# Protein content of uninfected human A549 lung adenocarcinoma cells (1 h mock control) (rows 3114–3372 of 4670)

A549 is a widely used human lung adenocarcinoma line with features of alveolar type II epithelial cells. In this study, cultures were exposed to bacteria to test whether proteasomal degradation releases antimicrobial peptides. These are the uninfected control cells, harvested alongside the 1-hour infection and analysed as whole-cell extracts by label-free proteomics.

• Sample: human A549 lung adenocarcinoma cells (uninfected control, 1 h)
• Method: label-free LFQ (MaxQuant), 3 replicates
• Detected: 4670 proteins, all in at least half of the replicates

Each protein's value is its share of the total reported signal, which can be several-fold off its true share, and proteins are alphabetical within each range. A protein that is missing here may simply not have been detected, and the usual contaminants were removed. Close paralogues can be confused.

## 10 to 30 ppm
• AAK1
• AAMDC
• ABCB7
• ABRAXAS2
• ACAD10
• ACP2
• ACSF3
• ACSS1
• ADAMTS5
• ADPRS
• AKAP8
• AKT1
• ALDH1A3
• ALDH5A1
• ALG2
• ANAPC2
• ANAPC4
• APOL2
• ARAP1
• ARHGEF2
• ASCC2
• ATG4B
• ATP5MK
• ATP6V1D
• BAG5
• BAZ1A
• BCAS2
• BOD1L1
• BRD3
• C8orf33
• CASP6
• CBX8
• CC2D1A
• CCDC12
• CCDC137
• CCNT1
• CDC23
• CEP164
• CEP170
• CFDP1
• CHAF1B
• CHMP2B
• CHMP3
• CHMP4B
• CISD1
• CMIP
• COG7
• COQ5
• CREG1
• CTCF
• DAGLB
• DCUN1D1
• DDX28
• DHCR24
• DHRS4/DHRS4L2
• DIS3L2
• DNAJC5
• DST
• DUS2
• DVL2
• DYNLT3
• EMC4
• ERC1
• ERCC2
• ETNK1
• EXOC3
• EXOC8
• FADD
• FAM114A2
• FAM83H
• FBXL18
• FDFT1
• FMNL1
• GCC2
• GJA1
• GLRX5
• GLYR1
• GMDS
• GNL3L
• GOLPH3
• GPATCH4
• GPHN
• GRN
• GTF2B
• HEBP2
• HMG20A
• HPF1
• HS2ST1
• HTRA2
• INTS13
• INTS7
• IPO8
• KAT7
• KCNAB2
• KIAA2013
• KIF1C
• KRI1
• LAMA5
• LAMTOR5
• LDAH
• LLPH
• LXN
• LYN
• MED12
• MEPCE
• MGAT2
• MLH1
• MPG
• MPHOSPH8
• MRM3
• MRPL10
• MRPL11
• MRPL17
• MRPL23
• MRPL28
• MRPL32
• MRPS10
• MSH3
• MSTO1
• MT-ND4
• NAPG
• NBAS
• NCBP2
• NCOR1
• NDUFAF2
• NDUFB6
• NDUFB8
• NEK7
• NELFCD
• NMI
• NR0B1
• NRCAM
• NUDCD3
• OPTN
• OSBPL11
• PAAF1
• PACSIN3
• PALM2AKAP2
• PCYT2
• PDHX
• PDPR
• PEF1
• PHIP
• PHKB
• PKP2
• PLCB3
• PLCG1
• PLIN2
• POF1B
• POGZ
• POLD3
• POLR1B
• POLR2G
• PON3
• PPFIA1
• PPFIBP1
• PRCP
• PRKCI
• PRKD2
• PTER
• PTGES
• QKI
• QTRT1
• QTRT2
• RABEP1
• RABGGTA
• RAP1A
• RAP2C
• RBBP9
• RBM22
• RBM26
• RBPMS
• RBX1
• RCC1L
• REEP4
• RELCH
• REXO4
• RTN4IP1
• RUSF1
• RWDD1
• SAP30BP
• SCFD2
• SEC24D
• SETD7
• SH3GLB2
• SLC12A7
• SLC1A4
• SLC20A1
• SLC25A15
• SLC33A1
• SLC35F6
• SLC38A1
• SLC7A1
• SMAD2
• SORBS3
• SP1
• SPECC1L
• SRR
• STAM2
• STAU2
• STEAP3
• STK3
• SUPT4H1
• SYNPO
• SYVN1
• TCEAL4
• TCF25
• TEAD1
• TFIP11
• THEM6
• TIMELESS
• TMBIM6
• TMEM230
• TMEM65
• TMUB2
• TMX4
• TNS4
• TOR1B
• TOR4A
• TP53RK
• TRAPPC3
• TRIM32
• TRIP4
• TRMT5
• TSPAN15
• TTC4
• TTI1
• UBASH3B
• UBE2G2
• UBE2Q1
• UBE2T
• UBE4B
• UBL5
• UBQLN4
• UNG
• UQCRQ
• URB2
• UTP25
• VPS53
• VRK2
• WBP2
• WDFY1
• WRAP53
• XPNPEP3
• YIF1B
• YY1
• ZNF281
• ZPR1

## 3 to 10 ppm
• DPP7
• ELOVL1
• FCHO2
• KCMF1
• MAN1B1
• MED1
• MED16
• MELTF
• RAB11FIP5
• RIOK2
• TMEM41B